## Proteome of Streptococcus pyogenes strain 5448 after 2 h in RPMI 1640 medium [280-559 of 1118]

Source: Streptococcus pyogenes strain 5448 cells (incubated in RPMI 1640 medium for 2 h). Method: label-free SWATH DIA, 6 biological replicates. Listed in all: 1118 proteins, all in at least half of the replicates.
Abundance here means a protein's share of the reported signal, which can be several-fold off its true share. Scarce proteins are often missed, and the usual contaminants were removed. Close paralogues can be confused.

rank,id,description,amount (%)
280,WP_002985187.1,RNA polymerase sigma factor RpoD,0.044
281,WP_010921887.1,Fe-S cluster assembly protein SufD,0.043
282,WP_010922137.1,peptidase T,0.043
283,WP_010922410.1,methionine adenosyltransferase,0.043
284,WP_002990580.1,HPr kinase/phosphorylase,0.043
285,WP_010922649.1,"5'-nucleotidase, lipoprotein e(P4) family",0.043
286,WP_010922253.1,elongation factor 4,0.042
287,murC,UDP-N-acetylmuramate--L-alanine ligase,0.042
288,WP_015055963.1,DUF1846 domain-containing protein,0.042
289,WP_002994428.1,UDP-N-acetylglucosamine 1-carboxyvinyltransferase,0.042
290,WP_002986055.1,HD domain-containing protein,0.041
291,WP_002990109.1,adenine phosphoribosyltransferase,0.04
292,WP_002986125.1,UTP--glucose-1-phosphate uridylyltransferase GalU,0.04
293,WP_010921969.1,,0.04
294,WP_010922791.1,tRNA 2-thiouridine(34) synthase MnmA,0.04
295,spyM18_1926,Nucleoid-associated protein spyM18_1926,0.04
296,WP_002983603.1,amino acid ABC transporter ATP-binding protein,0.039
297,WP_002985434.1,RNase adapter RapZ,0.039
298,WP_002988147.1,DNA-directed RNA polymerase subunit delta,0.039
299,WP_002987881.1,transcription termination/antitermination protein NusG,0.039
300,WP_010921780.1,adenylosuccinate lyase,0.039
301,WP_001040189.1,translation initiation factor IF-1,0.039
302,prfA,Peptide chain release factor 1,0.038
303,WP_002990270.1,LysM peptidoglycan-binding domain-containing protein,0.038
304,WP_010922104.1,DNA gyrase subunit B,0.038
305,WP_010922540.1,methionyl-tRNA formyltransferase,0.038
306,WP_002983569.1,fructose-6-phosphate aldolase,0.037
307,WP_002984514.1,phosphate signaling complex protein PhoU,0.037
308,WP_002985513.1,sugar-phosphatase,0.037
309,WP_000290414.1,50S ribosomal protein L32,0.036
310,rpmG,Large ribosomal subunit protein bL33,0.036
311,WP_002985236.1,F0F1 ATP synthase subunit gamma,0.036
312,WP_010921889.1,Fe-S cluster assembly protein SufB,0.036
313,WP_002987915.1,DNA polymerase I,0.036
314,WP_011285657.1,Cof-type HAD-IIB family hydrolase,0.035
315,WP_010922555.1,DEAD/DEAH box helicase,0.035
316,WP_002984473.1,DUF2273 domain-containing protein,0.035
317,WP_010922730.1,C69 family dipeptidase,0.035
318,WP_002985765.1,UMP kinase,0.034
319,WP_002983626.1,cell division regulator GpsB,0.034
320,WP_002983552.1,hypothetical protein,0.034
321,WP_010922552.1,ammonia-dependent NAD(+) synthetase,0.034
322,WP_002983189.1,"mannose-6-phosphate isomerase, class I",0.034
323,WP_002985908.1,YneF family protein,0.034
324,WP_011285760.1,anaerobic ribonucleoside-triphosphate reductase,0.033
325,WP_002986345.1,glycine betaine/L-proline ABC transporter ATP-binding protein,0.033
326,WP_010921763.1,redox-regulated ATPase YchF,0.033
327,WP_002991828.1,ribosome biogenesis GTPase YqeH,0.032
328,metN,Methionine import ATP-binding protein MetN,0.032
329,WP_010921769.1,CHAP domain-containing protein,0.032
330,WP_010921930.1,dTMP kinase,0.032
331,WP_010922566.1,N-acetylglucosamine-6-phosphate deacetylase,0.032
332,WP_010922591.1,acetyl-CoA carboxylase biotin carboxylase subunit,0.031
333,WP_010922425.1,oligoendopeptidase F,0.031
334,WP_003062050.1,30S ribosome-binding factor RbfA,0.03
335,WP_002983505.1,DeoR/GlpR transcriptional regulator,0.03
336,WP_002993286.1,TIGR00266 family protein,0.03
337,WP_002988233.1,formate C-acetyltransferase,0.03
338,WP_010921891.1,ABC transporter permease,0.029
339,WP_010922148.1,efflux RND transporter periplasmic adaptor subunit,0.029
340,WP_010922496.1,UDP-N-acetylmuramoyl-L-alanine--D-glutamate ligase,0.029
341,WP_002984705.1,redox-sensing transcriptional repressor Rex,0.029
342,WP_010922707.1,ABC transporter substrate-binding protein,0.029
343,WP_002985455.1,cell division ATP-binding protein FtsE,0.029
344,WP_002990993.1,transcription elongation factor GreA,0.029
345,atpA,V-type ATP synthase alpha chain,0.029
346,WP_002989302.1,CBS domain-containing protein,0.028
347,WP_002995878.1,cell division protein SepF,0.028
348,WP_010922544.1,acetyl-CoA C-acetyltransferase,0.028
349,WP_010922745.1,"alpha,alpha-phosphotrehalase",0.028
350,WP_009880659.1,penicillin-binding protein,0.028
351,WP_010922443.1,dihydroorotate oxidase,0.028
352,SpyM50867,Glycine cleavage system H-like protein,0.028
353,WP_002992072.1,pur operon repressor,0.028
354,WP_002985645.1,response regulator transcription factor,0.027
355,WP_002983074.1,signal peptidase I,0.027
356,WP_010922147.1,carbamoyl-phosphate synthase large subunit,0.027
357,WP_010922746.1,PTS trehalose transporter subunit IIBC,0.026
358,WP_011285723.1,RIP metalloprotease RseP,0.026
359,WP_010922589.1,acetyl-CoA carboxylase carboxyl transferase subunit alpha,0.026
360,WP_003061661.1,phenylalanine--tRNA ligase subunit alpha,0.026
361,WP_002989146.1,D-alanine--D-alanine ligase,0.026
362,WP_002984696.1,GTP pyrophosphokinase family protein,0.026
363,WP_010922685.1,thiol reductase thioredoxin,0.026
364,WP_010922563.1,type 1 glycerol-3-phosphate oxidase,0.026
365,WP_002985561.1,DUF948 domain-containing protein,0.026
366,WP_010922598.1,enoyl-CoA hydratase,0.025
367,WP_002989112.1,phospho-sugar mutase,0.025
368,WP_010921893.1,ABC transporter ATP-binding protein,0.025
369,WP_002986000.1,ABC transporter ATP-binding protein,0.025
370,WP_002988149.1,CTP synthase,0.025
371,WP_002988178.1,tRNA (adenosine(37)-N6)-threonylcarbamoyltransferase complex transferase subunit TsaD,0.025
372,WP_011285384.1,ABC transporter substrate-binding protein/permease,0.025
373,WP_002983053.1,peptidase,0.025
374,WP_010922011.1,Cof-type HAD-IIB family hydrolase,0.024
375,WP_010922605.1,pyridoxal phosphate-dependent aminotransferase,0.024
376,WP_002993768.1,MarR family transcriptional regulator,0.024
377,WP_002983637.1,3-hydroxybutyrate dehydrogenase,0.024
378,WP_101485534.1,peptide chain release factor 2,0.024
379,WP_002989018.1,hypothetical protein,0.023
380,WP_010922315.1,type I DNA topoisomerase,0.023
381,WP_010921910.1,endolytic transglycosylase MltG,0.023
382,WP_011017885.1,hypothetical protein,0.023
383,WP_015055932.1,phosphoenolpyruvate carboxylase,0.023
384,WP_010922109.1,streptolysin associated protein SagC,0.023
385,WP_010922100.1,bifunctional oligoribonuclease/PAP phosphatase NrnA,0.023
386,WP_002991064.1,TrkA family potassium uptake protein,0.022
387,WP_010922576.1,PTS sugar transporter subunit IIA,0.022
388,WP_010921874.1,carbohydrate ABC transporter substrate-binding protein,0.022
389,WP_011284879.1,hypothetical protein,0.022
390,WP_010921811.1,FCT-2 pilus major pilin FctA,0.022
391,WP_010922663.1,tagatose-6-phosphate kinase,0.022
392,parC,DNA topoisomerase 4 subunit A,0.022
393,WP_000048058.1,30S ribosomal protein S21,0.022
394,WP_010922377.1,GntR family transcriptional regulator,0.021
395,accD,Acetyl-coenzyme A carboxylase carboxyl transferase subunit beta,0.021
396,WP_010922308.1,DNA gyrase subunit A,0.021
397,WP_010922409.1,LPXTG cell wall anchor domain-containing protein,0.021
398,folK,2-amino-4-hydroxy-6-hydroxymethyldihydropteridine pyrophosphokinase,0.021
399,WP_002989726.1,hypothetical protein,0.021
400,WP_002991156.1,16S rRNA (adenine(1518)-N(6)/adenine(1519)-N(6))-dimethyltransferase RsmA,0.021
401,WP_002983885.1,DUF1797 family protein,0.021
402,WP_136297604.1,alpha-glucosidase,0.021
403,WP_010921825.1,toxic anion resistance protein,0.021
404,WP_002990808.1,peptidylprolyl isomerase,0.021
405,WP_002984894.1,ribonuclease Z,0.021
406,WP_003050138.1,F0F1 ATP synthase subunit epsilon,0.02
407,WP_010921955.1,NUDIX hydrolase,0.02
408,WP_002993627.1,ABC transporter ATP-binding protein,0.02
409,WP_010922618.1,CHAP domain-containing protein,0.02
410,WP_002984906.1,DUF2969 domain-containing protein,0.02
411,WP_011285704.1,Xaa-Pro dipeptidyl-peptidase,0.02
412,WP_010922795.1,helix-turn-helix domain-containing protein,0.02
413,WP_010921899.1,MetQ/NlpA family ABC transporter substrate-binding protein,0.02
414,WP_010921782.1,acetyltransferase,0.02
415,WP_010921852.1,tRNA guanosine(34) transglycosylase Tgt,0.02
416,WP_011285473.1,ABC transporter ATP-binding protein,0.02
417,WP_002985176.1,ABC transporter ATP-binding protein,0.019
418,WP_010922367.1,GntR family transcriptional regulator,0.019
419,WP_002983147.1,magnesium transporter CorA family protein,0.019
420,WP_010922607.1,Cof-type HAD-IIB family hydrolase,0.019
421,WP_010922171.1,hydroxymethylglutaryl-CoA synthase,0.019
422,WP_002986419.1,V-type ATP synthase subunit B,0.019
423,WP_010922428.1,glucosamine-6-phosphate deaminase,0.018
424,cmk,Cytidylate kinase,0.018
425,WP_002982334.1,hypothetical protein,0.018
426,WP_002983650.1,DNA-directed RNA polymerase subunit omega,0.018
427,WP_002982738.1,DeoR/GlpR transcriptional regulator,0.018
428,WP_010922180.1,orotate phosphoribosyltransferase,0.018
429,WP_002992061.1,ribulose-phosphate 3-epimerase,0.018
430,WP_010922138.1,LTA synthase family protein,0.018
431,WP_002989125.1,DegV family protein,0.017
432,WP_010921770.1,acyl carrier protein,0.017
433,WP_010921855.1,MBL fold metallo-hydrolase,0.017
434,WP_002988003.1,"bifunctional (p)ppGpp synthetase/guanosine-3',5'-bis(diphosphate) 3'-pyrophosphohydrolase",0.017
435,WP_010922667.1,23S rRNA (guanosine(2251)-2'-O)-methyltransferase RlmB,0.017
436,WP_010922116.1,diacylglycerol kinase family lipid kinase,0.017
437,WP_002983385.1,phosphotransferase family protein,0.017
438,WP_010922283.1,UDP-N-acetylenolpyruvoylglucosamine reductase,0.017
439,WP_010922304.1,serine hydroxymethyltransferase,0.017
440,WP_010922134.1,"alpha-L-Rha alpha-1,3-L-rhamnosyltransferase",0.017
441,WP_002987812.1,tRNA dihydrouridine synthase DusB,0.017
442,WP_002993552.1,FtsX-like permease family protein,0.017
443,WP_002985956.1,LemA family protein,0.017
444,WP_002993892.1,phosphate ABC transporter ATP-binding protein,0.016
445,WP_002983379.1,ABC transporter ATP-binding protein,0.016
446,WP_002986618.1,preprotein translocase subunit SecY,0.016
447,WP_010922669.1,cysteine--tRNA ligase,0.016
448,WP_002984509.1,phosphate ABC transporter ATP-binding protein,0.016
449,WP_002983521.1,tagatose-bisphosphate aldolase,0.016
450,WP_010922578.1,copper-translocating P-type ATPase,0.016
451,WP_010922629.1,DUF1129 domain-containing protein,0.016
452,WP_010922404.1,RNA methyltransferase,0.016
453,WP_010922750.1,Gfo/Idh/MocA family oxidoreductase,0.016
454,WP_010922312.1,ribosome biogenesis GTPase YlqF,0.016
455,WP_011285505.1,TIGR01457 family HAD-type hydrolase,0.016
456,WP_002984720.1,acid phosphatase AphA,0.016
457,WP_002987913.1,ABC transporter permease subunit,0.016
458,WP_002987659.1,chromosomal replication initiator protein DnaA,0.015
459,WP_011285642.1,B3/4 domain-containing protein,0.015
460,fabH,Beta-ketoacyl-[acyl-carrier-protein] synthase III,0.015
461,WP_010921936.1,exodeoxyribonuclease III,0.015
462,WP_002985140.1,type I 3-dehydroquinate dehydratase,0.015
463,WP_010921954.1,bifunctional UDP-N-acetylglucosamine diphosphorylase/glucosamine-1-phosphate N-acetyltransferase GlmU,0.015
464,WP_002991935.1,RNA-binding transcriptional accessory protein,0.015
465,WP_010921790.1,MarR family transcriptional regulator,0.015
466,WP_010922683.1,isoprenyl transferase,0.015
467,WP_010922549.1,class I SAM-dependent RNA methyltransferase,0.015
468,WP_002982458.1,ABC transporter ATP-binding protein,0.015
469,WP_010922115.1,NAD-dependent DNA ligase LigA,0.015
470,WP_011285404.1,S8 family serine peptidase,0.015
471,WP_010921967.1,PhoH family protein,0.014
472,WP_011285698.1,transcription antitermination factor NusB,0.014
473,WP_010922536.1,response regulator transcription factor,0.014
474,WP_002985152.1,translation initiation factor IF-3,0.014
475,WP_002982439.1,DUF4298 domain-containing protein,0.014
476,WP_010922657.1,type I restriction-modification system subunit M,0.014
477,WP_010922727.1,penicillin-binding protein,0.014
478,WP_010922720.1,cysteine proteinase exotoxin SpeB,0.014
479,murA2,UDP-N-acetylglucosamine 1-carboxyvinyltransferase 2,0.014
480,WP_010922163.1,ABC-F family ATP-binding cassette domain-containing protein,0.014
481,WP_010921806.1,glutamyl aminopeptidase,0.014
482,WP_002982760.1,PTS lactose/cellobiose transporter subunit IIA,0.014
483,WP_002984476.1,CsbD family protein,0.013
484,WP_010922570.1,Cof-type HAD-IIB family hydrolase,0.013
485,WP_002993568.1,streptopain,0.013
486,WP_009880641.1,ribosome silencing factor,0.013
487,WP_002984219.1,D-alanyl-lipoteichoic acid biosynthesis protein DltD,0.013
488,WP_010922686.1,pullulanase,0.013
489,WP_011285478.1,sulfatase-like hydrolase/transferase,0.013
490,WP_010922355.1,response regulator transcription factor,0.013
491,WP_010922164.1,"multifunctional 2',3'-cyclic-nucleotide 2'-phosphodiesterase/5'-nucleotidase/3'-nucleotidase",0.013
492,WP_010921982.1,NAD(P)H-dependent oxidoreductase,0.013
493,WP_010922541.1,primosomal protein N',0.013
494,WP_002988881.1,ABC transporter ATP-binding protein,0.013
495,WP_010922032.1,aminoacyltransferase,0.013
496,WP_010922633.1,endonuclease MutS2,0.013
497,WP_010922255.1,peptide-methionine (R)-S-oxide reductase MsrB,0.012
498,WP_010922184.1,DNA topoisomerase IV subunit B,0.012
499,WP_010922176.1,ribose-5-phosphate isomerase RpiA,0.012
500,WP_002990434.1,streptolysin associated protein SagD,0.012
501,WP_010922600.1,N-acetylmuramoyl-L-alanine amidase,0.012
502,WP_011285343.1,bifunctional phosphoribosylaminoimidazolecarboxamide formyltransferase/IMP cyclohydrolase,0.012
503,WP_010922113.1,LPXTG cell wall anchor domain-containing protein,0.012
504,WP_002984636.1,hypothetical protein,0.012
505,WP_010921914.1,glutamate racemase,0.012
506,WP_011285722.1,PolC-type DNA polymerase III,0.012
507,WP_010921957.1,5'-methylthioadenosine/adenosylhomocysteine nucleosidase,0.012
508,WP_002982895.1,MerR family transcriptional regulator,0.012
509,WP_010922698.1,50S ribosomal protein L11 methyltransferase,0.012
510,WP_002993124.1,NAD(+) kinase,0.012
511,WP_010922429.1,tRNA preQ1(34) S-adenosylmethionine ribosyltransferase-isomerase QueA,0.011
512,WP_010921883.1,DNA recombination protein RmuC,0.011
513,WP_010922347.1,phosphopantothenoylcysteine decarboxylase,0.011
514,WP_010922640.1,aquaporin family protein,0.011
515,WP_010922279.1,polysaccharide deacetylase family protein,0.011
516,WP_010921911.1,membrane protein insertase YidC,0.011
517,WP_002984449.1,signal peptidase I,0.011
518,WP_010922112.1,ABC transporter permease,0.011
519,WP_002989648.1,DNA helicase PcrA,0.011
520,hrcA,Heat-inducible transcription repressor HrcA,0.011
521,WP_010922299.1,GMP reductase,0.011
522,WP_010922672.1,SseB family protein,0.011
523,WP_010922788.1,DHH family phosphoesterase,0.011
524,WP_002985678.1,glycosyltransferase family 4 protein,0.011
525,WP_011285735.1,replication-associated recombination protein A,0.011
526,WP_002995490.1,histidine phosphatase family protein,0.011
527,WP_011285585.1,hypothetical protein,0.011
528,WP_011017789.1,[citrate (pro-3S)-lyase] ligase,0.011
529,WP_002986037.1,amino acid ABC transporter ATP-binding protein,0.011
530,WP_002995609.1,cell wall metabolism sensor histidine kinase VicK,0.011
531,WP_010922372.1,amino acid ABC transporter substrate-binding protein,0.011
532,WP_002993896.1,phosphate ABC transporter substrate-binding protein PstS family protein,0.011
533,WP_002995894.1,rhodanese-like domain-containing protein,0.011
534,WP_002983550.1,DUF896 family protein,0.01
535,ung,Uracil-DNA glycosylase,0.01
536,WP_002984060.1,uridine kinase,0.01
537,WP_002981924.1,aminoacyl-tRNA hydrolase,0.01
538,WP_010922584.1,LytR family transcriptional regulator,0.01
539,WP_010921980.1,ribonuclease R,0.01
540,WP_010922752.1,Holliday junction resolvase RuvX,0.01
541,WP_011285499.1,ABC transporter ATP-binding protein,0.01
542,WP_011285444.1,PRD domain-containing protein,0.01
543,WP_002983360.1,PTS mannose/fructose/sorbose transporter subunit IIC,0.01
544,WP_010922329.1,citrate (pro-3S)-lyase subunit beta,0.0099
545,WP_002985989.1,HD domain-containing protein,0.0099
546,WP_002989577.1,alpha/beta hydrolase,0.0098
547,WP_002984194.1,excinuclease ABC subunit B,0.0097
548,WP_010922722.1,glycerol dehydrogenase,0.0097
549,WP_010921884.1,SEC10/PgrA surface exclusion domain-containing protein,0.0096
550,WP_002985431.1,YvcK family protein,0.0096
551,WP_002989678.1,tRNA pseudouridine(55) synthase TruB,0.0096
552,WP_002985117.1,CapA family protein,0.0096
553,WP_002991405.1,hypothetical protein,0.0096
554,WP_002988561.1,Asp-tRNA(Asn)/Glu-tRNA(Gln) amidotransferase subunit GatC,0.0095
555,WP_010922237.1,ABC-F family ATP-binding cassette domain-containing protein,0.0095
556,WP_010922389.1,alpha-glycosidase,0.0095
557,WP_011285463.1,SIS domain-containing protein,0.0094
558,WP_010921968.1,uracil-DNA glycosylase family protein,0.0093
559,WP_002984887.1,Nif3-like dinuclear metal center hexameric protein,0.0093